Gallus gallus ENPP3 (Uncharacterized protein)

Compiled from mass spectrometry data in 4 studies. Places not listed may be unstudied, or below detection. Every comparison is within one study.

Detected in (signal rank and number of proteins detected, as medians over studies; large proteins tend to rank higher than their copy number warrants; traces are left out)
liver; rank 3100 of 5300 (1 study)
midbrain; rank 3500 of 5800 (1 study)

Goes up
day 15 vs day 1 of chondrogenic culture [chondrogenic micromass cultures from chicken embryonic limb bud chondroprogenitor cells]: 3.2-fold (n=3)
day 6 vs day 1 of chondrogenic culture [chondrogenic micromass cultures from chicken embryonic limb bud chondroprogenitor cells]: 3.9-fold (n=3)

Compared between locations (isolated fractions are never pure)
migrasomes (collagen) vs cell body [Gallus gallus embryo cells]: 3.7-fold higher (n=3)